== hmox1a, Heme oxygenase in Danio rerio ==

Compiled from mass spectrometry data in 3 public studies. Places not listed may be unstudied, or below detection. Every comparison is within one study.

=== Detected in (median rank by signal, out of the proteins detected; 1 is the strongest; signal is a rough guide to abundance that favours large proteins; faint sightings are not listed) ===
larval trunk	no. 3200 of 6800 (1 study)
liver	no. 3600 of 5200 (1 study)

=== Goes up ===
day 14 (stationary phase) vs day 8 (exponential phase), in zebrafish PAC2 embryonic cell line cultured cells: 3.4-fold (n=4)
day 28 (late stationary phase) vs day 4 (early exponential phase), in zebrafish PAC2 embryonic cell line cultured cells: 5-fold (n=3)
day 18 (early stationary phase) vs day 7 (mid-exponential phase), in zebrafish PAC2 embryonic cell line cultured cells: 2.4-fold (n=3)